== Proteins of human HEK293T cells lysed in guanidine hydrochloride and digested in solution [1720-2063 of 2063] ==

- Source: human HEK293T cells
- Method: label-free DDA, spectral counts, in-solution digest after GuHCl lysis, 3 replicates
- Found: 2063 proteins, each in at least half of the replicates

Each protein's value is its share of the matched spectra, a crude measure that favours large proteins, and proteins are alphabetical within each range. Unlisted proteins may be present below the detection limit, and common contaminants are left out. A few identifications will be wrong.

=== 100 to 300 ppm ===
ACTR10 (Actin-related protein 10); ANXA7 (Annexin A7); C19orf25 (UPF0449 protein C19orf25); CAPN2 (Calpain-2 catalytic subunit); CC2D1A (Coiled-coil and C2 domain-containing protein 1A); CHAMP1 (Chromosome alignment-maintaining phosphoprotein 1); COPS2 (COP9 signalosome complex subunit 2); CYC1 (Cytochrome c1, heme protein, mitochondrial); DDX56 (Probable ATP-dependent RNA helicase DDX56); ECHDC1 (Ethylmalonyl-CoA decarboxylase); ELOA (Elongin-A); ME2 (NAD-dependent malic enzyme, mitochondrial); MED15 (Mediator of RNA polymerase II transcription subunit 15); MRM3 (rRNA methyltransferase 3, mitochondrial); NFYB (Nuclear transcription factor Y subunit beta); NUP93 (Nuclear pore complex protein Nup93); PFDN4 (Prefoldin subunit 4); PUM1 (Pumilio homolog 1); QRICH1 (Transcriptional regulator QRICH1); RBM6 (RNA-binding protein 6); SEC62 (Translocation protein SEC62); SPR (Sepiapterin reductase); STAG2 (Cohesin subunit SA-2); TMA16 (Translation machinery-associated protein 16); TRIP6 (Thyroid receptor-interacting protein 6).

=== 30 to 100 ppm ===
AAMDC (Mth938 domain-containing protein); ACOT7 (Cytosolic acyl coenzyme A thioester hydrolase); ACTL6B (Actin-like protein 6B); ADA (Adenosine deaminase); ADNP (Activity-dependent neuroprotector homeobox protein); AFG3L2 (Mitochondrial inner membrane m-AAA protease component AFG3L2); ALDH16A1 (Aldehyde dehydrogenase family 16 member A1); ALDH2 (Aldehyde dehydrogenase, mitochondrial); ANKRD54 (Ankyrin repeat domain-containing protein 54); ANXA4 (Annexin A4); APMAP (Adipocyte plasma membrane-associated protein); ARGLU1 (Arginine and glutamate-rich protein 1); ARHGEF2 (Rho guanine nucleotide exchange factor 2); ARIH1 (E3 ubiquitin-protein ligase ARIH1); ARK2N (Protein ARK2N); ARL3 (ADP-ribosylation factor-like protein 3); ARPC2 (Actin-related protein 2/3 complex subunit 2); ARPC5L (Actin-related protein 2/3 complex subunit 5-like protein); ASPH (Aspartyl/asparaginyl beta-hydroxylase); ATP5MF (ATP synthase F(0) complex subunit f, mitochondrial); ATP5PB (ATP synthase peripheral stalk subunit b, mitochondrial); ATP6V1F (V-type proton ATPase subunit F); BAIAP2 (BAR/IMD domain-containing adapter protein 2); BASP1 (Brain acid soluble protein 1).
BMS1 (Ribosome biogenesis protein BMS1 homolog); BOD1L1 (Biorientation of chromosomes in cell division protein 1-like 1); BPNT2 (Golgi-resident adenosine 3',5'-bisphosphate 3'-phosphatase); BRIX1 (Ribosome biogenesis protein BRX1 homolog); C15orf40 (UPF0235 protein C15orf40); C9orf78 (Splicing factor C9orf78); CARHSP1 (Calcium-regulated heat-stable protein 1); CCDC12 (Coiled-coil domain-containing protein 12); CCDC6 (Coiled-coil domain-containing protein 6); CCNB1 (G2/mitotic-specific cyclin-B1); CCS (Copper chaperone for superoxide dismutase); CD276 (CD276 antigen); CD99 (CD99 antigen); CDC20 (Cell division cycle protein 20 homolog); CDC27 (Cell division cycle protein 27 homolog); CDCA8 (Borealin); CDK12 (Cyclin-dependent kinase 12); CDK2AP1 (Cyclin-dependent kinase 2-associated protein 1); CDK4 (Cyclin-dependent kinase 4); CDK9 (Cyclin-dependent kinase 9); CDKAL1 (Threonylcarbamoyladenosine tRNA methylthiotransferase); CFAP36 (Cilia- and flagella-associated protein 36); CHAF1B (Chromatin assembly factor 1 subunit B); CHCHD10 (Coiled-coil-helix-coiled-coil-helix domain-containing protein 10, mitochondrial).
CHD1 (Chromodomain-helicase-DNA-binding protein 1); CHLSN (Protein cholesin); CHMP4A (Charged multivesicular body protein 4a); CIP2A (Protein CIP2A); CIT (Citron Rho-interacting kinase); CNOT2 (CCR4-NOT transcription complex subunit 2); CNOT9 (CCR4-NOT transcription complex subunit 9); COPS7A (COP9 signalosome complex subunit 7a); CORO7 (Coronin-7); COX7C (Cytochrome c oxidase subunit 7C, mitochondrial); CPSF1 (Cleavage and polyadenylation specificity factor subunit 1); CREB1 (Cyclic AMP-responsive element-binding protein 1); CSNK1E (Casein kinase I isoform epsilon); CTNNB1 (Catenin beta-1); CWC27 (Spliceosome-associated protein CWC27 homolog); CYB5B (Cytochrome b5 type B); DAG1 (Dystroglycan 1); DCTN4 (Dynactin subunit 4); DNAJA3 (DnaJ homolog subfamily A member 3, mitochondrial); DNAJB6 (DnaJ homolog subfamily B member 6); DPH5 (Diphthine methyl ester synthase); DSC2 (Desmocollin-2); DUSP9 (Dual specificity protein phosphatase 9); DYNC1LI2 (Cytoplasmic dynein 1 light intermediate chain 2).
EFHD2 (EF-hand domain-containing protein D2); EIF2B2 (Translation initiation factor eIF2B subunit beta); EIF2B3 (Translation initiation factor eIF2B subunit gamma); EIF2B4 (Translation initiation factor eIF2B subunit delta); EIF3M (Eukaryotic translation initiation factor 3 subunit M); EMC2 (ER membrane protein complex subunit 2); EP300 (Histone acetyltransferase p300); EPS15L1 (Epidermal growth factor receptor substrate 15-like 1); ERC1 (ELKS/Rab6-interacting/CAST family member 1); EXOSC3 (Exosome complex component RRP40); EXOSC8 (Exosome complex component RRP43); EXOSC9 (Exosome complex component RRP45); FAM3C (Protein FAM3C); FHOD1 (FH1/FH2 domain-containing protein 1); FKBP5 (Peptidyl-prolyl cis-trans isomerase FKBP5); FUOM (Fucose mutarotase); GAK (Cyclin-G-associated kinase); GALK1 (Galactokinase); GAPVD1 (GTPase-activating protein and VPS9 domain-containing protein 1); GATB (Glutamyl-tRNA(Gln) amidotransferase subunit B, mitochondrial); GCC2 (GRIP and coiled-coil domain-containing protein 2); GEMIN5 (Gem-associated protein 5); GINS4 (DNA replication complex GINS protein SLD5); GIT1 (ARF GTPase-activating protein GIT1).
GMPPA (Mannose-1-phosphate guanylyltransferase regulatory subunit alpha); GNAI3 (Guanine nucleotide-binding protein G(i) subunit alpha-3); GNAS (Guanine nucleotide-binding protein G(s) subunit alpha isoforms XLas); GTF2F1 (General transcription factor IIF subunit 1); GTF3C1 (General transcription factor 3C polypeptide 1); H1-3 (Histone H1.3); HACD3 (Very-long-chain (3R)-3-hydroxyacyl-CoA dehydratase 3); HAUS6 (HAUS augmin-like complex subunit 6); HDAC2 (Histone deacetylase 2); HEXB (Beta-hexosaminidase subunit beta); HEXIM1 (Protein HEXIM1); HIRIP3 (HIRA-interacting protein 3); HLA-C (HLA class I histocompatibility antigen, C alpha chain); HMOX2 (Heme oxygenase 2); HOXA5 (Homeobox protein Hox-A5); HS1BP3 (HCLS1-binding protein 3); IDH2 (Isocitrate dehydrogenase [NADP], mitochondrial); IDH3G (Isocitrate dehydrogenase [NAD] subunit gamma, mitochondrial); ILK (Scaffold protein ILK); ILVBL (2-hydroxyacyl-CoA lyase 2); IMPA1 (Inositol monophosphatase 1); INTS1 (Integrator complex subunit 1); IRAK1 (Interleukin-1 receptor-associated kinase 1); JMJD6 (Bifunctional arginine demethylase and lysyl-hydroxylase JMJD6).
KIF3B (Kinesin-like protein KIF3B); KLC2 (Kinesin light chain 2); KRR1 (KRR1 small subunit processome component homolog); KRT8 (Keratin, type II cytoskeletal 8); KYAT3 (Kynurenine--oxoglutarate transaminase 3); LACTB2 (Endoribonuclease LACTB2); LAMC1 (Laminin subunit gamma-1); LAMP2 (Lysosome-associated membrane glycoprotein 2); LARS2 (Leucine--tRNA ligase, mitochondrial); LAS1L (Ribosomal biogenesis protein LAS1L); LRBA (Lipopolysaccharide-responsive and beige-like anchor protein); LRPAP1 (Alpha-2-macroglobulin receptor-associated protein); LRRC40 (Leucine-rich repeat-containing protein 40); LRRFIP2 (Leucine-rich repeat flightless-interacting protein 2); LSM1 (U6 snRNA-associated Sm-like protein LSm1); LSM12 (Protein LSM12); LSM4 (U6 snRNA-associated Sm-like protein LSm4); LYN (Tyrosine-protein kinase Lyn); MAGED1 (Melanoma-associated antigen D1); MAP1B (Microtubule-associated protein 1B); MKRN2 (E3 ubiquitin-protein ligase makorin-2); MLF2 (Myeloid leukemia factor 2); MMAB (Corrinoid adenosyltransferase MMAB); MMUT (Methylmalonyl-CoA mutase, mitochondrial).
MORF4L2 (Mortality factor 4-like protein 2); MRPL24 (Large ribosomal subunit protein uL24m); MRPL39 (Large ribosomal subunit protein mL39); MRPL43 (Large ribosomal subunit protein mL43); MRPL44 (Large ribosomal subunit protein mL44); MRPL50 (Large ribosomal subunit protein mL50); MRPL54 (Large ribosomal subunit protein mL54); MRPL55 (Large ribosomal subunit protein mL55); MRPS18B (Small ribosomal subunit protein mS40); MRPS18C (Small ribosomal subunit protein bS18m); MRPS5 (Small ribosomal subunit protein uS5m); MRPS7 (Small ribosomal subunit protein uS7m); MRPS9 (Small ribosomal subunit protein uS9m); MSTO1 (Protein misato homolog 1); MTA1 (Metastasis-associated protein MTA1); MVB12A (Multivesicular body subunit 12A); NBN (Nibrin); NDRG1 (Protein NDRG1); NDUFA9 (NADH dehydrogenase [ubiquinone] 1 alpha subcomplex subunit 9, mitochondrial); NDUFS7 (NADH dehydrogenase [ubiquinone] iron-sulfur protein 7, mitochondrial); NEK9 (Serine/threonine-protein kinase Nek9); NFATC2 (Nuclear factor of activated T-cells, cytoplasmic 2); NMD3 (60S ribosomal export protein NMD3); NNT (NAD(P) transhydrogenase, mitochondrial).
NOA1 (Nitric oxide-associated protein 1); NOP10 (H/ACA ribonucleoprotein complex subunit 3); NPTN (Neuroplastin); NSMCE2 (E3 SUMO-protein ligase NSE2); NTMT1 (N-terminal Xaa-Pro-Lys N-methyltransferase 1); NUDCD2 (NudC domain-containing protein 2); NUDT1 (Oxidized purine nucleoside triphosphate hydrolase); NUDT10 (Diphosphoinositol polyphosphate phosphohydrolase 3-alpha); NUDT9 (ADP-ribose pyrophosphatase, mitochondrial); NUP133 (Nuclear pore complex protein Nup133); NUP35 (Nucleoporin NUP35); NUP54 (Nucleoporin p54); NUP58 (Nucleoporin p58/p45); PAFAH1B1 (Platelet-activating factor acetylhydrolase IB subunit beta); PALS2 (Protein PALS2); PAPOLA (Poly(A) polymerase alpha); PAWR (PRKC apoptosis WT1 regulator protein); PAXX (Protein PAXX); PBDC1 (Protein PBDC1); PBRM1 (Protein polybromo-1); PBX1 (Pre-B-cell leukemia transcription factor 1); PCLAF (PCNA-associated factor); PCLO (Protein piccolo); PDCD10 (Programmed cell death protein 10).
PDCD2 (Programmed cell death protein 2); PDCD4 (Programmed cell death protein 4); PDCD6 (Programmed cell death protein 6); PDS5B (Sister chromatid cohesion protein PDS5 homolog B); PEF1 (Peflin); PEX5 (Peroxisomal targeting signal 1 receptor); PFN2 (Profilin-2); PIK3R2 (Phosphatidylinositol 3-kinase regulatory subunit beta); PLCG1 (1-phosphatidylinositol 4,5-bisphosphate phosphodiesterase gamma-1); PLPBP (Pyridoxal phosphate homeostasis protein); PMPCA (Mitochondrial-processing peptidase subunit alpha); POFUT1 (GDP-fucose protein O-fucosyltransferase 1); POLD1 (DNA polymerase delta catalytic subunit); POLR1E (DNA-directed RNA polymerase I subunit RPA49); POLR2B (DNA-directed RNA polymerase II subunit RPB2); POLR2I (DNA-directed RNA polymerase II subunit RPB9); POLR2L (DNA-directed RNA polymerases I, II, and III subunit RPABC5); POR (NADPH--cytochrome P450 reductase); PPAN (Suppressor of SWI4 1 homolog); PPIL4 (Peptidyl-prolyl cis-trans isomerase-like 4); PPM1F (Protein phosphatase 1F); PPP1CB (Serine/threonine-protein phosphatase PP1-beta catalytic subunit); PPP1R10 (Serine/threonine-protein phosphatase 1 regulatory subunit 10); PPP1R7 (Protein phosphatase 1 regulatory subunit 7).
PPP2R1B (Serine/threonine-protein phosphatase 2A 65 kDa regulatory subunit A beta isoform); PPP3R1 (Calcineurin subunit B type 1); PPP6R3 (Serine/threonine-protein phosphatase 6 regulatory subunit 3); PRMT3 (Protein arginine N-methyltransferase 3); PRPF38A (Pre-mRNA-splicing factor 38A); PRPF38B (Pre-mRNA-splicing factor 38B); PRPF6 (Pre-mRNA-processing factor 6); PSMB2 (Proteasome subunit beta type-2); PSME1 (Proteasome activator complex subunit 1); PSME3IP1 (PSME3-interacting protein); PTK2 (Focal adhesion kinase 1); PTK7 (Inactive tyrosine-protein kinase 7); PUS1 (Pseudouridylate synthase 1 homolog); PYCR1 (Pyrroline-5-carboxylate reductase 1, mitochondrial); RAB10 (Ras-related protein Rab-10); RADX (RPA-related protein RADX); RBM15 (RNA-binding protein 15); RBMS1 (RNA-binding motif, single-stranded-interacting protein 1); RDH13 (Retinol dehydrogenase 13); REEP5 (Receptor expression-enhancing protein 5); REXO2 (Oligoribonuclease, mitochondrial); RFC1 (Replication factor C subunit 1); RFC5 (Replication factor C subunit 5); RIOK1 (Serine/threonine-protein kinase RIO1).
RNASET2 (Ribonuclease T2); RNF214 (RING finger protein 214); RPF2 (Ribosome production factor 2 homolog); RPL7L1 (Ribosomal protein uL30-like); RRP1 (Ribosomal RNA processing protein 1 homolog A); RSL24D1 (Probable ribosome biogenesis protein RLP24); S100A13 (Protein S100-A13); SCAMP2 (Secretory carrier-associated membrane protein 2); SCRN1 (Secernin-1); SH3GLB1 (Endophilin-B1); SIRT1 (NAD-dependent protein deacetylase sirtuin-1); SKIC2 (Superkiller complex protein 2); SLC12A2 (Solute carrier family 12 member 2); SLC25A6 (ADP/ATP translocase 3); SLC39A10 (Zinc transporter ZIP10); SLIT2 (Slit homolog 2 protein); SMAP2 (Stromal membrane-associated protein 2); SMARCB1 (SWI/SNF-related matrix-associated actin-dependent regulator of chromatin subfamily B member 1); SMARCC2 (SWI/SNF complex subunit SMARCC2); SMU1 (WD40 repeat-containing protein SMU1); SNAP29 (Synaptosomal-associated protein 29); SNAPIN (SNARE-associated protein Snapin); SNX1 (Sorting nexin-1); SPATS2L (SPATS2-like protein).
SRM (Spermidine synthase); STAT1 (Signal transducer and activator of transcription 1-alpha/beta); STX8 (Syntaxin-8); SUCLA2 (Succinate--CoA ligase [ADP-forming] subunit beta, mitochondrial); SUGP2 (SURP and G-patch domain-containing protein 2); SUPT4H1 (Transcription elongation factor SPT4); SYNJ2BP (Synaptojanin-2-binding protein); TAF10 (Transcription initiation factor TFIID subunit 10); TARS2 (Threonine--tRNA ligase, mitochondrial); TASOR (Protein TASOR); TBC1D13 (TBC1 domain family member 13); TBCD (Tubulin-specific chaperone D); TCEAL4 (Transcription elongation factor A protein-like 4); TELO2 (Telomere length regulation protein TEL2 homolog); THOP1 (Thimet oligopeptidase); THUMPD3 (tRNA (guanine(6)-N(2))-methyltransferase THUMP3); TIAL1 (Nucleolysin TIAR); TIMM23 (Mitochondrial import inner membrane translocase subunit Tim23); TIMM9 (Mitochondrial import inner membrane translocase subunit Tim9); TJP2 (Tight junction protein 2); TKFC (Triokinase/FMN cyclase); TOLLIP (Toll-interacting protein); TOMM40 (Mitochondrial import receptor subunit TOM40 homolog); TPM1 (Tropomyosin alpha-1 chain).
TPP2 (Tripeptidyl-peptidase 2); TPX2 (Targeting protein for Xklp2); TRIM24 (Transcription intermediary factor 1-alpha); TRIP10 (Cdc42-interacting protein 4); TTC38 (Tetratricopeptide repeat protein 38); TWF1 (Twinfilin-1); TXN2 (Thioredoxin, mitochondrial); UAP1 (UDP-N-acetylhexosamine pyrophosphorylase); UBE2D1 (Ubiquitin-conjugating enzyme E2 D1); UBFD1 (Ubiquitin domain-containing protein UBFD1); UBL5 (Ubiquitin-like protein 5); UBQLN2 (Ubiquilin-2); UBXN7 (UBX domain-containing protein 7); UFC1 (Ubiquitin-fold modifier-conjugating enzyme 1); UGDH (UDP-glucose 6-dehydrogenase); UGP2 (UTP--glucose-1-phosphate uridylyltransferase); USP22 (Ubiquitin carboxyl-terminal hydrolase 22); USP9X (Ubiquitin carboxyl-terminal hydrolase 9X); WAPL (Wings apart-like protein homolog); WNK1 (Serine/threonine-protein kinase WNK1); WRAP53 (Telomerase Cajal body protein 1); XPNPEP3 (Xaa-Pro aminopeptidase 3); XRCC1 (DNA repair protein XRCC1); YARS2 (Tyrosine--tRNA ligase, mitochondrial).
YRDC (Threonylcarbamoyl-AMP synthase); ZBTB33 (Transcriptional regulator Kaiso); ZC3H4 (Zinc finger CCCH domain-containing protein 4); ZMYM3 (Zinc finger MYM-type protein 3); ZNF330 (Zinc finger protein 330); ZNF346 (Zinc finger protein 346); ZNF768 (Zinc finger protein 768).